**Homo sapiens ZNF91 (Zinc finger protein 91)**

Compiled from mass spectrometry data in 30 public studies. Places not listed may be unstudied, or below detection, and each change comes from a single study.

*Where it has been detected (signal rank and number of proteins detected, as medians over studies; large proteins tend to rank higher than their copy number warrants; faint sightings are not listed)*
  trophectoderm-like cells  #2100 of 8600 (1 study)
  D283 Med cells  #2600 of 9600 (1 study)
  MAST109 cells  #3300 of 8700 (1 study)
  SEM cells  #3500 of 8100 (1 study)
  SH-SY5Y cells  #4000 of 8700 (3 studies, 2600 to 5300)
  embryoid bodies  #4400 of 9500 (1 study)
  LNCaP cells  #4800 of 8800 (1 study)
  Mast97 cells  #4800 of 8700 (1 study)
  KCNR cells  #4900 of 8700 (1 study)
  hESC-derived organoids  #4500 of 7200 (1 study)
  induced pluripotent stem cells  #4900 of 8700 (2 studies, 4600 to 5300)
  Merkel cell carcinoma xenograft tumor (Homo sapiens with Mus musculus)  #5600 of 11000 (1 study)
  Huh7 cells  #4700 of 7600 (1 study)
  HAP1 cells  #4600 of 7100 (3 studies, 2500 to 5000)
  Huh7 cells (Homo sapiens with Severe acute respiratory syndrome coronavirus 2)  #4800 of 7600 (1 study)
  NCI-H660 cells  #5600 of 9500 (1 study)
  293T cells  #5200 of 7600 (1 study)
  293T cells (Homo sapiens with Severe acute respiratory syndrome coronavirus 2)  #5200 of 7600 (1 study)
  prostate cancer cells  #6500 of 9600 (1 study)

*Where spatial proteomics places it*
  nucleus  NCI-H1975 cells, NCI-H727 cells, Flp-In 293 cells

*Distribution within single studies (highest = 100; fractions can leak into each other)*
  haematopoietic and lymphoid cancer cell lines 100, liver cancer cell lines 72, prostate cancer cell lines 69, large intestine cancer cell lines 65, down to thyroid cancer cells 28
  MOLT-13 cells 100, COG-LL-402h cells 85, Kasumi-9 cells 78, COG-LL-332h cells 72, down to COG-LL-356h cells 21

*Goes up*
  human hiPSC-derived Ngn2-induced neurons vs human hiPSCs; Ngn2-induced neurons (18 days) vs hiPSCs: 7.6× (n=2)
  human KOLF2.1J iPSCs differentiated into neurons in culture; day 3 of neuronal differentiation vs undifferentiated iPSCs: 2.3× (n=5)
  human KOLF2.1J iPSCs differentiated into neurons in culture; day 7 of neuronal differentiation vs undifferentiated iPSCs: 1.7× (n=5)
  human Ff-I01 iPSCs differentiated into hepatocyte-like cells in 2D culture; day 7 of differentiation vs day 0 iPSCs: 2.3× (n=3)
  human Ff-I01 iPSCs differentiated into hepatocyte-like cells in 2D culture; day 9 of differentiation vs day 0 iPSCs: 3.3× (n=3)
  human Ff-I01 iPSCs differentiated into hepatocyte-like cells in 2D culture; day 11 of differentiation vs day 0 iPSCs: 4.3× (n=3)
  human Ff-I01 iPSCs differentiated into hepatocyte-like cells in 2D culture; day 13 of differentiation vs day 0 iPSCs: 2.5× (n=3)
  human K029A melanoma cells; chronic BRAF-inhibitor resistant vs parental, both DMSO-treated: 2.1× (n=3)
  human K029A melanoma cells; pitavastatin plus GGPP vs pitavastatin alone, in BRAF-inhibitor resistant cells: 1.5× (n=3)
  human K562 chronic myeloid leukemia cells and their imatinib-resistant derivative ImR; imatinib-resistant ImR vs parental K562, both drug-free: 2× (n=4)
  human NCI-H1944 lung adenocarcinoma cells; IFN-γ (48 h) vs no IFN-γ, both with PTP4A1 siRNA: 1.5× (n=3)

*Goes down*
  patient-derived GNS166 glioma stem cells cultured as adherent neural stem cell cultures; 5 µM FRB44 vs untreated: 2.4× (n=4)
  human K029A melanoma cells; pitavastatin (24 h) vs DMSO, in BRAF-inhibitor resistant cells: 1.5× (n=3)
  human LNCaP cells; compound T (48 h) vs DMSO: 1.9× (n=3)
  human OCI-Ly18 diffuse large B cell lymphoma cells; EZH2 inhibitor vs DMSO: 1.7× (n=4)
  human SW1222 colorectal cancer cells; hypoxia vs normoxia, both at pH 6.4: 1.9× (n=3)
  human SW1222 colorectal cancer cells; acidic pH 6.4 vs pH 7.4, both in hypoxia: 2.1× (n=3)

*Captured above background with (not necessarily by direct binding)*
  His6-tagged bait pull-downs on m-IMAC columns from human MCF-7 cell lysate; His6-Max pull-down vs His6-GFP control pull-down: 3× (n=3, technical repeats)

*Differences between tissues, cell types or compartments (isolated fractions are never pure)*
  Homo sapiens CD4+ T cells; nucleus vs cytosol, resting cells: 12× higher (n=3)